Homo sapiens ELAPOR1 (Endosome/lysosome-associated apoptosis and autophagy regulator 1) [Q6UXG2]

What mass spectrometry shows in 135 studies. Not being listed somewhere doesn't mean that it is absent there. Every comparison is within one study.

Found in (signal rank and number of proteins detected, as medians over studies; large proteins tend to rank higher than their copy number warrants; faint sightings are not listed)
prostate cancer organoids; #130 of 7100 (1 study)
MCF7 and T47D cells; #450 of 7400 (1 study)
mammary xenograft tumor (Homo sapiens with Mus musculus); #590 of 8100 (1 study)
pancreatic islets; #480 of 4700 (3 studies, 350 to 660)
pancreas; #770 of 4500 (5 studies, 140 to 3100)
exocrine pancreas; #920 of 5800 (2 studies, 900 to 950)
sperm; #930 of 4000 (7 studies, 510 to 1500)
pancreatic neuroendocrine neoplasm; #1300 of 7000 (1 study)
nasal mucosa; #1000 of 4000 (1 study)
RERF-LC-KJ cells; #1100 of 3300 (1 study)
testis; #1500 of 5700 (1 study)
colorectal cancer organoids; #1600 of 6200 (1 study)
SK-BR-3 cells; #1600 of 5700 (2 studies, 320 to 2800)
VCaP cells; #1600 of 6300 (2 studies, 1100 to 2200)
MCF7-TR cells; #780 of 1300 (1 study)
colorectal adenoma; #1600 of 5200 (2 studies, 1400 to 1800)
MCF-7 cells; #1700 of 5200 (24 studies, middle half 1200 to 2200)
patient-derived tumoroids; #1900 of 6600 (1 study)
TT cells; #2200 of 8100 (1 study)
LS180 cells; #2600 of 11000 (1 study)
T47D cells; #1700 of 4800 (7 studies, 540 to 2400)
pancreatic stroma; #1100 of 2000 (1 study)
pancreatic tumor; #2400 of 8200 (2 studies, 2300 to 2500)
transplanted colon organoids; #1800 of 4700 (1 study)
prostate; #1300 of 2500 (3 studies, 1300 to 1700)
KM12L4a cells; #2000 of 5600 (1 study)
colon organoids; #2400 of 7500 (1 study)
honeycomb cyst airway; #1700 of 3500 (1 study)
exocrine pancreas parenchyma; #1400 of 2500 (1 study)
tumor; #2200 of 6200 (1 study)
breast tumor; #1800 of 4000 (4 studies, 1300 to 2000)
dentate gyrus; #2000 of 4900 (1 study)
22Rv1 cells; #2400 of 6700 (3 studies, 2100 to 4500)
colon mucosa; #2000 of 4600 (2 studies, 2000 to 2100)
esophagus; #2300 of 5800 (3 studies, 1500 to 2500)
colon goblet cells; #2500 of 6800 (1 study)
MDA-MB-468 cells; #2500 of 6200 (4 studies, 1800 to 3300)
colon; #2400 of 5600 (2 studies, 1600 to 3300)
olfactory mucosa; #1900 of 3300 (1 study)
breast; #2600 of 5900 (1 study)
BT-549 cells; #2600 of 5900 (2 studies, 2400 to 2700)
ovarian tumor; #3000 of 7700 (2 studies, 1200 to 4700)
ileum; #2100 of 3500 (1 study)
KCNR cells; #3300 of 8700 (1 study)
blood neutrophils; #2500 of 5000 (1 study)
colorectal tumor; #2800 of 6100 (3 studies, 2700 to 3300)
stem cell-derived islets; #2500 of 4700 (1 study)
MDA-MB-415 cells; #2300 of 4000 (1 study)
nasal epithelium ALI culture; #2500 of 4300 (1 study)
BT-474 cells; #2900 of 5800 (4 studies, 610 to 4200)
iPSC-derived neural cells; #3500 of 8300 (1 study)
Hs 578T cells; #2800 of 5500 (1 study)
nasal epithelium ALI culture (Homo sapiens with Severe acute respiratory syndrome coronavirus 2); #2600 of 4300 (1 study)
iPSC-derived cortical neurons; #2800 of 4600 (1 study)
Mast97 cells; #4500 of 8700 (1 study)
lung; #4500 of 8800 (3 studies, 2400 to 6000)
MFM223 and MDA-MB-231 cells; #4200 of 6900 (1 study)
lung tumor; #4100 of 6800 (2 studies, 4000 to 4300)
prostate cancer cells; #4900 of 9600 (1 study)
jejunal mucosa; #4000 of 6400 (1 study)
MAST109 cells; #4800 of 8700 (1 study)
NB1 cells; #4700 of 8300 (2 studies, 3400 to 6100)
CD4+ T cells; #4700 of 7700 (1 study)
iPSC-derived dopaminergic neurons; #5200 of 8800 (1 study)
gastric cancer cell lines; #4800 of 7500 (1 study)
SW1463 cells; #5200 of 8600 (1 study)
prefrontal cortex; #5200 of 8500 (1 study)
SH-SY5Y cells; #5400 of 9000 (2 studies, 5000 to 5700)
HCT116 cells; #6500 of 11000 (1 study)
HEK293 cells; #6900 of 11000 (1 study)
SK-MEL-28 cells; #6900 of 11000 (1 study)
Huh7 cells; #7000 of 11000 (1 study)

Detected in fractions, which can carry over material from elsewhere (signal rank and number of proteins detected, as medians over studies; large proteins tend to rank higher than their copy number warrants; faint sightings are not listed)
MCF-12F cells, mitochondria; #220 of 2100 (1 study)
MDA-MB-231 cells, mitochondria; #320 of 2100 (1 study)
T47D cells, mitochondria; #360 of 2100 (1 study)
SK-BR-3 cells, membranes; #420 of 2500 (1 study)

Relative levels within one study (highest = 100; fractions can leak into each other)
breast cancer cell lines 100, prostate cancer cell lines 96, large intestine cancer cell lines 29, lung cancer cell lines 28, down to soft tissue cancer cell lines 16
LCC2 cells 100, MCF7 cells 96, SK-BR-3 cells 78, HCC70 cells 34, down to HCC1937 cells 18
HCC1419 cells 100, T47D cells 53, MCF7 cells 46, MDA-MB-157 cells 16, down to HCC38 cells 13
MDA-MB-453 cells 100, SUM185PE cells 56, MDA-MB-468 cells 34, HCC1599 cells 27, down to HCC2157 cells 23
SK-MEL-1 cells 100, RPMI-7951 cells 37, A375 cells 30, SH-4 cells 20, down to SK-MEL-3 cells 13
TT cells 100, KYSE-270 cells 1, COR-L24 cells 1
SK-BR-3 cells membranes 100
MCF7 cells 100

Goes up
human 22Rv1 prostate cancer cells | long-term zinc treatment vs untreated | 3.5-fold (n=3)
extracellular vesicles isolated from human amniotic fluid | term vs second trimester gestation | 7-fold (n=6)
10-week cortical organoids differentiated from human induced pluripotent stem cells vs human induced pluripotent stem cells (UCLiOO017-A-1 line) | cortical organoids (BrainPhys medium) vs undifferentiated iPSCs | quantified only in BrainPhys organoid (n=3)
human hiPSC-derived Ngn2-induced neurons vs human hiPSCs | Ngn2-induced neurons (18 days) vs hiPSCs | 32-fold (n=2)
H9 human embryonic stem cells differentiating into induced neurons by NGN2 induction | day 1 vs day 0 of neuronal differentiation | 1.9-fold (n=2)
H9 human embryonic stem cells differentiating into induced neurons by NGN2 induction | day 2 vs day 0 of neuronal differentiation | 1.9-fold (n=2)
human iPSC-derived cells carrying doxycycline-inducible NGN2, cultured feeder-free | day 14 of neuronal induction vs undifferentiated iPSCs | quantified only in Day 14 neurons (n=3)
human KOLF2.1J iPSCs differentiated into neurons in culture | day 10 of neuronal differentiation vs undifferentiated iPSCs | quantified only in day 10 (n=5)
human KOLF2.1J iPSCs differentiated into neurons in culture | day 14 of neuronal differentiation vs undifferentiated iPSCs | quantified only in day 14 (n=5)
human KOLF2.1J iPSCs differentiated into neurons in culture | day 21 of neuronal differentiation vs undifferentiated iPSCs | quantified only in day 21 (n=5)
human KOLF2.1J iPSCs differentiated into neurons in culture | day 28 of neuronal differentiation vs undifferentiated iPSCs | quantified only in day 28 (n=5)
human jejunal enteroids derived from adult stem cells | basal-out suspension culture vs Matrigel culture, both in differentiation medium for 6 days | 9.6-fold (n=4)
human MCF-7 breast cancer cells FACS-sorted from 3D spheroids | co-culture with neural progenitor cells vs spheroids alone | 3.1-fold (n=4)
human MCF7 breast cancer cells | STARD7 shRNA knockdown vs control shRNA | 1.7-fold (n=3)
hSYN1::dTomato-positive cells FACS-sorted from telencephalic organoids grown from human H9 dual reporter stem cells | day 120 vs day 40 in hSYN1::dTomato+ neurons | 2.1-fold (n=3)
human OCI-Ly8 diffuse large B cell lymphoma cells | DOT1L inhibitor vs DMSO | 1.6-fold (n=4)
human OCI-Ly8 diffuse large B cell lymphoma cells | DOT1L inhibitor plus EZH2 inhibitor vs DMSO | 1.7-fold (n=4)
human SH-SY5Y neuroblastoma cells | differentiation for 10 days vs undifferentiated, wild type | quantified only in WT differentiated 10 (n=3)

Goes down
differentiated epithelial cells of human colon organoids grown in vitro vs stem cells of human colon organoids grown in vitro | differentiated cells vs stem cells | 1.7-fold (n=3)
colorectal carcinoma tissue vs colorectal adenoma tissue | colorectal cancer vs adenoma | 2.3-fold (n=30)
microdissected parenchymal regions of pancreas from pancreatic ductal adenocarcinoma patients | neoplastic parenchyma vs histologically healthy acinar parenchyma | 3-fold (n=9)
early-stage non-small cell lung cancer tumours | squamous cell carcinoma vs adenocarcinoma | 1.3-fold (n=32)
human MCF-7 breast cancer cells | FGF2 (24 h) vs control | 1.8-fold (n=3)
human MCF-7 breast cancer cells | FGF4 (24 h) vs control | 1.9-fold (n=3)
human MCF-7 breast cancer cells | Melbourne Medium vs conventional DMEM, both in 2D culture | 1.8-fold (n=4)
human MCF7 breast cancer cells | tamoxifen-resistant (TAMR) vs parental, both serum-starved and unstimulated | 2.5-fold (n=3)
human MDA-MB-468 breast cancer cells | CD44 siRNA knockdown vs control | 1.4-fold (n=3)
human SKBR3 cells | 10-fold excess cysteine vs complete medium (24 h) | 4.1-fold (n=3)

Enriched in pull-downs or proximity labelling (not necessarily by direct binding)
anti-GFP pull-downs from human MCF-7 cells overexpressing GFP-tagged proteins vs anti-GFP pull-downs from human MCF-7 cells overexpressing GFP | GFP-TSPN6 pull-down vs GFP alone | 27-fold (n=4)
streptavidin pull-downs from human MCF-7 SCYL1 knockout cells expressing BirA fusion proteins | SCYL1(WT)-BirA vs BirA only | 2.2-fold (n=12)
streptavidin pull-downs from human U87MG glioma cells | endocytosed biotinylated capture vs control capture, hypoxia | quantified only in Endocytosed hypoxia (n=3)

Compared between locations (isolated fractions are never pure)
washed milk fat globules from human breast milk | milk fat globule membrane fraction vs intact milk fat globules | 3.1-fold higher (n=12)
Homo sapiens | islets vs exocrine tissue, non-pregnant | 1.7-fold higher (n=6)